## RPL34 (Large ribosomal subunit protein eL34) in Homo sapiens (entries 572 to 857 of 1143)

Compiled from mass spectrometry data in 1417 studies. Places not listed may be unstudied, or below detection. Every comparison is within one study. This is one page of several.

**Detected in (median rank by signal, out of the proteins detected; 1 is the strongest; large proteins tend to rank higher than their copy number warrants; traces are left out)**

- pluripotent stem cell-derived neurons	#900 of 4100 (1 study)
- 3D intestinal model	#460 of 1100 (1 study)
- OSU-CLL cells	#410 of 840 (1 study)
- A375R cells	#1100 of 5600 (1 study)
- SK-MEL-239 cells	#980 of 4700 (1 study)
- neuroblastoma cells	#690 of 2300 (2 studies, 420 to 960)
- dentate gyrus	#1000 of 4900 (1 study)
- fibroblastic foci	#750 of 2700 (1 study)
- interventricular septum	#1100 of 5400 (1 study)
- thyroid	#640 of 1900 (3 studies, 510 to 920)
- ovary	#870 of 3600 (2 studies, 450 to 1300)
- macrophages	#880 of 3600 (2 studies, 640 to 1100)
- olfactory neuroepithelial cells	#790 of 2900 (1 study)
- HFFF-TERT fibroblasts (Homo sapiens with Human betaherpesvirus 5)	#1200 of 7000 (2 studies, 700 to 1700)
- lymph node	#660 of 2000 (1 study)
- substantia nigra	#1000 of 4800 (3 studies, 490 to 1900)
- HFF-1 cells (Homo sapiens with Monkeypox virus)	#810 of 3000 (1 study)
- HSB-2 cells	#850 of 3300 (1 study)
- memory T cells	#1100 of 5500 (1 study)
- kidney	#840 of 3200 (5 studies, 550 to 1600)
- PEER cells	#860 of 3400 (1 study)
- esophagus	#870 of 3400 (5 studies, 240 to 1600)
- NCI-H838 cells	#840 of 3100 (1 study)
- BPH1 cells	#600 of 1600 (1 study)
- Caco-2 cells	#1000 of 4900 (6 studies, 290 to 1300)
- stem cell-derived islets	#1000 of 4700 (1 study)
- C1R cells	#720 of 2200 (1 study)
- small airway	#790 of 2600 (1 study)
- LOUCY cells	#930 of 3600 (1 study)
- A549 cells (Homo sapiens with Human adenovirus C serotype 5)	#1200 of 5600 (1 study)
- heart	#920 of 3500 (4 studies, 570 to 1200)
- UMRC-2 cells	#760 of 2400 (1 study)
- frontal lobe	#850 of 3000 (1 study)
- NCI-H1650 cells	#900 of 3300 (1 study)
- HepAD38 cells	#1000 of 4400 (1 study)
- endometrial stromal cells	#560 of 1300 (1 study)
- intervertebral disc	#580 of 1400 (1 study)
- left atrium	#1100 of 5300 (1 study)
- hepatocyte spheroids	#890 of 3200 (3 studies, 390 to 950)
- monocytes (Homo sapiens with Zika virus)	#850 of 2800 (1 study)
- Huh1 cells	#1200 of 5900 (2 studies, 160 to 2300)
- TEX cells	#1300 of 6800 (1 study)
- UPMD2 cells	#900 of 3200 (1 study)
- MO3.13 cells	#700 of 1800 (2 studies, 190 to 1200)
- bone marrow reticulocytes	#680 of 1700 (1 study)
- iPSC-derived neural cells	#1500 of 8300 (1 study)
- prefrontal cortex	#1500 of 8500 (1 study)
- iPSC-derived myoblasts	#1200 of 5700 (1 study)
- colorectal cancer organoids	#1300 of 6300 (2 studies, 1200 to 1400)
- HEK293T cells (Homo sapiens with Human immunodeficiency virus 1)	#460 of 800 (1 study)
- CD4+CCR6+ T cells	#1200 of 5000 (1 study)
- BT-474 cells	#1300 of 5800 (4 studies, 290 to 2000)
- iPSC-derived retinal pigment epithelium	#1400 of 7600 (1 study)
- NCI-H660 cells	#1600 of 9500 (1 study)
- SUM159PT cells	#1200 of 5600 (5 studies, 94 to 3600)
- epithelium overlying fibroblastic foci	#840 of 2500 (1 study)
- BT-549 cells	#1300 of 5900 (4 studies, 230 to 1600)
- pancreatic duct-like organoids	#1200 of 5200 (2 studies, 690 to 1700)
- iPSC-derived neuronal cells	#1500 of 7600 (1 study)
- MDA-MB-436 cells	#690 of 1600 (1 study)
- ovarian clear cell carcinoma cells	#1300 of 6100 (1 study)
- ERα-CALUX cells	#1200 of 4700 (1 study)
- A549-hACE2 cells	#1400 of 6700 (1 study)
- CD34+ bone marrow cells	#1100 of 4100 (1 study)
- skeletal muscle	#950 of 3000 (9 studies, middle half 840 to 1700)
- subcutaneous adipose tissue	#1200 of 4800 (2 studies, 870 to 1500)
- A549-hACE2 cells (Homo sapiens with Severe acute respiratory syndrome coronavirus 2)	#1400 of 6700 (1 study)
- liver microtissues	#630 of 1300 (1 study)
- HBEC3-KT cells	#1200 of 4600 (1 study)
- high-grade glioma	#1000 of 3500 (2 studies, 810 to 1300)
- bronchial epithelial cells (Homo sapiens with Severe acute respiratory syndrome coronavirus 2)	#1300 of 5400 (1 study)
- bladder cancer cell lines	#1200 of 4900 (1 study)
- skeletal muscle myotubes	#1100 of 3400 (2 studies, 520 to 1600)
- DKFZ-BT40 cells	#1400 of 5600 (1 study)
- right atrium	#1300 of 5200 (2 studies, 1200 to 1500)
- 3D intestinal model (Homo sapiens with Entamoeba histolytica)	#640 of 1200 (1 study)
- SNU-475 cells	#590 of 1000 (1 study)
- synovial fibroblasts	#1200 of 4100 (2 studies, 970 to 1400)
- 92-1 cells	#1000 of 2900 (1 study)
- bronchial epithelial cells (Homo sapiens with Severe acute respiratory syndrome-related coronavirus)	#1400 of 5400 (1 study)
- iPS cells	#1200 of 3800 (4 studies, 150 to 1800)
- coronary artery endothelial cells	#1300 of 4700 (3 studies, 91 to 2200)
- RPTEC/TERT1 cells	#1100 of 3300 (2 studies, 910 to 1300)
- prostate	#970 of 2500 (3 studies, 480 to 1700)
- sonicate fluid	#1000 of 2700 (1 study)
- trophoblast stem cells	#1400 of 5200 (2 studies, 100 to 2700)
- HPAC cells	#1200 of 4100 (2 studies, 510 to 2000)
- kidney tubulointerstitium	#1600 of 6800 (1 study)
- chronic lymphocytic leukemia cells	#1200 of 4000 (2 studies, 500 to 2000)
- cerebral cortex	#1300 of 4600 (6 studies, 590 to 2700)
- glomeruli	#790 of 1600 (3 studies, 210 to 980)
- testis	#1200 of 3900 (2 studies, 470 to 2000)
- lung airway cells	#760 of 1500 (1 study)
- MDA-MB-231-LM2 cells	#1500 of 5600 (1 study)
- SiHa cells	#750 of 1400 (1 study)
- HGEK-16 gingival keratinocytes (Homo sapiens with Aggregatibacter actinomycetemcomitans)	#1100 of 3300 (1 study)
- monocyte-derived macrophages	#1300 of 4300 (9 studies, middle half 680 to 1600)
- prostate tumor xenograft	#780 of 1500 (1 study)
- RPMI-8226 cells	#1600 of 6200 (2 studies, 650 to 2500)
- skin mast cells	#1100 of 2900 (1 study)
- H4 cells	#1400 of 5100 (1 study)
- adipose tissue mast cells	#1100 of 3000 (1 study)
- meninges	#1100 of 2800 (2 studies, 720 to 1400)
- umbilical cord blood	#940 of 2200 (1 study)
- endometrium	#1300 of 4000 (1 study)
- infrarenal aorta	#990 of 2300 (1 study)
- QH cells	#1200 of 3500 (1 study)
- lentoid bodies	#1900 of 8700 (1 study)
- HUVEC-CS cells	#1600 of 5900 (1 study)
- PeTa cells	#1300 of 3700 (1 study)
- HFFF-TERT fibroblasts (Homo sapiens with human cytomegalovirus)	#1600 of 5800 (1 study)
- temporal cortex	#1500 of 4800 (2 studies, 1200 to 1700)
- ALL-SIL cells	#1200 of 3300 (1 study)
- midbrain organoids	#1700 of 6300 (1 study)
- pancreatic tumor epithelium	#1200 of 3200 (1 study)
- AsPC-1 cells	#1400 of 4000 (3 studies, 900 to 2000)
- C-28/I2 cells	#1300 of 3800 (1 study)
- breast	#1100 of 2600 (5 studies, 460 to 1900)
- LX-2 cells	#1900 of 7300 (2 studies, 350 to 3400)
- BxPC-3 cells	#1300 of 3300 (3 studies, 840 to 1600)
- MCF7-TR cells	#790 of 1300 (1 study)
- RERF-LC-KJ cells	#1300 of 3300 (1 study)
- colon cancer cells	#1700 of 6100 (1 study)
- left ventricle myocardium	#1200 of 2800 (1 study)
- H292 cells	#920 of 1700 (1 study)
- tear fluid	#1300 of 3100 (3 studies, 1200 to 1400)
- ECRF24 cells	#1300 of 3300 (1 study)
- placenta	#900 of 1600 (3 studies, 590 to 910)
- epidermis of skin equivalent	#1400 of 3700 (1 study)
- glioblastoma stem cells	#1200 of 2900 (2 studies, 1100 to 1400)
- brainstem	#1400 of 4000 (1 study)
- cerebellum	#1400 of 3800 (3 studies, 610 to 1700)
- tubulointerstitium	#820 of 1300 (1 study)
- skin-derived mast cells	#1500 of 4100 (1 study)
- iPSC-derived cortical neurons	#1700 of 5500 (2 studies, 330 to 3100)
- WaGa cells (Homo sapiens with Merkel cell polyomavirus)	#1500 of 4200 (1 study)
- left ventricle	#1700 of 5000 (5 studies, 1300 to 3000)
- aortic smooth muscle cells	#1700 of 5300 (1 study)
- tumor interstitial fluid	#1100 of 2200 (1 study)
- kidney cortex	#1300 of 3100 (3 studies, 630 to 2100)
- colon mucosa	#1400 of 3300 (3 studies, 1100 to 1600)
- UPMM2 cells	#1300 of 3000 (1 study)
- SNU-423 cells	#2000 of 6600 (1 study)
- muscle-tendon tissue	#1300 of 3000 (1 study)
- cortical organoids	#1700 of 4800 (5 studies, 520 to 2600)
- D283 Med cells	#2400 of 9600 (1 study)
- hepatic progenitor cells	#1500 of 3400 (1 study)
- aortic valve	#1600 of 3800 (1 study)
- entorhinal cortex	#1700 of 4800 (1 study)
- HGEK-16 gingival keratinocytes	#1400 of 3100 (1 study)
- brain	#1800 of 4900 (4 studies, 1200 to 2500)
- urine	#1200 of 2300 (1 study)
- UPMM3 cells	#1400 of 3200 (1 study)
- HGEK-16 gingival keratinocytes (Homo sapiens with Aggregatibacter aphrophilus)	#1500 of 3300 (1 study)
- adipocytes	#1600 of 3700 (2 studies, 1400 to 1700)
- iPSC-derived endothelial cells	#2100 of 6700 (1 study)
- germinal vesicle oocytes	#2000 of 6000 (1 study)
- bone marrow stromal stem cells	#1600 of 3700 (1 study)
- DKFZ-BT66 cells	#2000 of 5700 (1 study)
- Hep3B2.1-7 cells	#2100 of 6600 (1 study)
- cervical squamous cell carcinoma cells	#2100 of 6300 (1 study)
- tumor-associated macrophages	#1800 of 4700 (2 studies, 850 to 2700)
- sperm	#1900 of 5000 (4 studies, 800 to 3200)
- seminal vesicle	#1100 of 1800 (1 study)
- urothelial tumor cells	#1600 of 3700 (1 study)
- chorionic villi	#1100 of 1500 (1 study)
- lymphoblastoid cells	#1600 of 3600 (2 studies, 890 to 2400)
- visceral adipose tissue	#1100 of 1600 (1 study)
- RC-K8 cells	#2400 of 7800 (1 study)
- white matter	#1700 of 3600 (3 studies, 960 to 3600)
- neutrophils	#1500 of 3100 (4 studies, 460 to 2000)
- Tig120 fibroblasts	#1600 of 3500 (1 study)
- endothelial cells	#1800 of 4300 (1 study)
- blood neutrophils	#1800 of 4000 (6 studies, 610 to 2000)
- heart left ventricle	#2100 of 5500 (3 studies, 1500 to 2900)
- urothelial tumoroids	#1700 of 3800 (1 study)
- meibomian gland carcinoma cells	#1700 of 3800 (1 study)
- peripheral blood leukocytes	#1800 of 4100 (1 study)
- PANC-1 and stellate cell co-culture	#1300 of 2200 (1 study)
- MEL202 R625G-DEG cells	#2600 of 7900 (1 study)
- colon submucosa/wall	#1600 of 3000 (1 study)
- circulating osteoprogenitor cells	#1600 of 2900 (1 study)
- BeWo b30 cells	#1900 of 4000 (1 study)
- temporal lobe	#1800 of 3800 (1 study)
- anus	#1500 of 2600 (1 study)
- thrombus	#1400 of 2300 (1 study)
- neural stem cell spheroids	#1500 of 2600 (1 study)
- oocytes	#1300 of 1900 (1 study)
- medulla oblongata	#1600 of 2900 (1 study)
- dorsolateral prefrontal cortex	#1600 of 2800 (1 study)
- femoral artery	#1800 of 3600 (1 study)
- meningioma	#1400 of 2100 (1 study)
- skeletal muscle fibers	#1400 of 2000 (1 study)
- WI-38 cells	#1600 of 2500 (1 study)
- craniopharyngioma	#1900 of 3600 (1 study)
- hippocampus	#2300 of 4800 (3 studies, 980 to 3000)
- glomerulus	#1800 of 2900 (2 studies, 1000 to 2600)
- HCCLM3 cells	#2600 of 5800 (1 study)
- SW480 and SW620 cells	#2000 of 3700 (1 study)
- OCI-Ly1 cells	#3000 of 7900 (1 study)
- intestinal epithelial cell monolayers	#2500 of 5500 (1 study)
- temporal artery	#2200 of 4200 (1 study)
- LM2 cells	#3000 of 7400 (1 study)
- occipital cortex	#2200 of 3800 (1 study)
- ABC-1 cells	#2000 of 3300 (1 study)
- HGEK-16 gingival keratinocytes (Homo sapiens with Aggregatibacter aphrophilus with Aggregatibacter actinomycetemcomitans)	#2000 of 3300 (1 study)
- Expi293F cells	#2100 of 3400 (1 study)
- retinal pigment epithelium	#3100 of 7100 (1 study)
- internal thoracic artery endothelial cells	#2000 of 3000 (1 study)
- LM3 cells	#2700 of 5300 (1 study)
- soleus muscle	#2600 of 4700 (2 studies, 2000 to 3300)
- occipital artery	#2600 of 4200 (1 study)
- iPSC-derived cardiomyocyte differentiation culture	#2700 of 4400 (1 study)
- ileum	#2400 of 3500 (1 study)
- acute myeloid leukemia cells	#2700 of 4300 (1 study)
- NCI-H929 cells	#3900 of 8500 (1 study)
- naive pluripotent stem cells	#2800 of 4300 (1 study)
- SCaBER cells	#3200 of 5400 (1 study)
- JJN-3 cells	#4200 of 8400 (1 study)
- cultured breast cell line	#4000 of 6900 (1 study)
- mammary xenograft tumor (Homo sapiens with Mus musculus)	#4500 of 8100 (1 study)

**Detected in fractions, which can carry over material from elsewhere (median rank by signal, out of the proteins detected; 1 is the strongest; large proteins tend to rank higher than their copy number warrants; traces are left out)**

- BLaER1 cells, chromatin	#81 of 4800 (1 study)
- engineered vascular tissue, ECM-enriched extract (guanidine)	#120 of 7800 (1 study)
- HEK293 cells, polysome fractions 11-20	#66 of 2300 (1 study)
- H1299 cells, nuclear inclusions	#82 of 3300 (1 study)
- mammary epithelial cells, ribosomes	#43 of 880 (1 study)
- HEK293T cells, SDS-insoluble fraction	#25 of 280 (1 study)
- HEK293 cells, polysome fractions 9-10	#85 of 2900 (1 study)
- Expi293F cells, ribosomes	#33 of 410 (1 study)
- HEK293F cells, sucrose cushion pellet	#74 of 2000 (1 study)
- virions (Zaire ebolavirus with Homo sapiens)	#100 of 3300 (1 study)
- Huh7 cells, polysomes (Homo sapiens with Zika virus)	#58 of 960 (1 study)
- Huh7 cells, polysomes (Homo sapiens with Dengue virus)	#56 of 880 (1 study)
- Huh7 cells, polysomes (Homo sapiens with Poliovirus)	#62 of 990 (1 study)
- T128 cells, cell surface	#100 of 2800 (1 study)
- substantia nigra, neuromelanin granules	#85 of 1800 (1 study)
- NGP cells, plasma membrane	#150 of 5500 (1 study)
- A549 cells, early endosomes (Homo sapiens with Influenza A virus)	#180 of 7400 (1 study)
- K562 cells, mitochondria insoluble fraction	#110 of 2700 (1 study)
- K562 cells, mitochondria soluble fraction	#100 of 2200 (1 study)
- Huh7 cells, polysomes	#69 of 990 (1 study)
- foreskin fibroblasts, cytoplasm	#180 of 5900 (1 study)
- MDA-MB-231 cells, nucleus	#160 of 4600 (1 study)
- HEK293F cells, cytoplasm	#180 of 5700 (1 study)
- BEAS-2B cells, cytoplasm	#150 of 3800 (1 study)
- fibroblasts, ribosomes	#53 of 400 (1 study)
- HEK293 cells, Sarkosyl-soluble fraction	#150 of 3300 (1 study)
- induced pluripotent stem cells, mitochondria-enriched membranes	#160 of 3300 (1 study)
- fibroblasts, organelles	#240 of 6700 (1 study)
- fibroblasts, organelles (Homo sapiens with Murine respirovirus)	#250 of 6700 (1 study)
- MOLM-14 cells, extracellular vesicles	#170 of 2800 (1 study)
- U2OS cells, microtubule-enriched residue	#180 of 2800 (1 study)
- L363 cells, cell surface	#190 of 3000 (1 study)
- glioblastoma cells, mitochondria-associated membranes	#320 of 7500 (1 study)
- K562 cells, extracellular vesicles	#150 of 1700 (2 studies, 140 to 160)
- SH-SY5Y cells, plasma membrane	#250 of 4600 (1 study)
- HT-1197 cells, amyloid fraction	#150 of 1500 (1 study)
- ARH-77 cells, cell surface	#190 of 2500 (1 study)
- MCF7 cells, cytosol	#110 of 810 (1 study)
- A549 cells, late endosomes (Homo sapiens with Influenza A virus)	#330 of 7200 (1 study)
- RPE1 cells, DNA-protein cross-links	#180 of 2200 (1 study)
- SK-OV-3 cells, extracellular vesicles	#140 of 1200 (1 study)
- NCI-H358 tumoroids, extracellular matrix extract	#200 of 2500 (1 study)
- neuroblastoma tumoroids, culture medium	#140 of 1200 (1 study)
- ARPE-19 cells, late endosomes	#200 of 2400 (1 study)
- HEK293F cells, nucleus	#290 of 5100 (1 study)
- NCCIT cells, membranes	#240 of 3400 (1 study)
- HEK293F cells, microsomes	#250 of 3500 (1 study)
- SK-N-BE(2)-C cells, plasma membrane	#300 of 4900 (1 study)
- RT4 cells, amyloid fraction	#160 of 1300 (1 study)
- vascular smooth muscle cells, extracellular vesicles	#280 of 3900 (1 study)
- engineered vascular tissue, soluble extract	#400 of 8100 (1 study)
- 16HBE14o- cells, microvesicles	#280 of 3800 (1 study)
- MDA-MB-231 cells, cytosol	#290 of 4200 (1 study)
- ARPE-19 cells, early endosomes	#230 of 2600 (1 study)
- NB-EBC1 cells, plasma membrane	#330 of 5000 (1 study)
- umbilical vein endothelial cells, mitochondria (Homo sapiens with Acinetobacter baumannii)	#240 of 2600 (1 study)
- HEK293 cells, nucleoplasm	#280 of 3700 (2 studies, 200 to 360)
- A549 cells, nucleus	#180 of 1500 (1 study)
- U2OS cells, nucleus	#230 of 2300 (2 studies, 220 to 240)
- umbilical vein endothelial cells, mitochondria	#260 of 2900 (1 study)
- RPE-1 cells, cell-derived extracellular matrix	#170 of 1200 (1 study)
- KE-37 cells, centrosomes	#260 of 3000 (1 study)
- THP-1 macrophages, lipid droplets	#190 of 1600 (1 study)
- U-87 MG cells, histones	#87 of 320 (1 study)
- rhabdomyosarcoma cells, membranes	#330 of 4500 (1 study)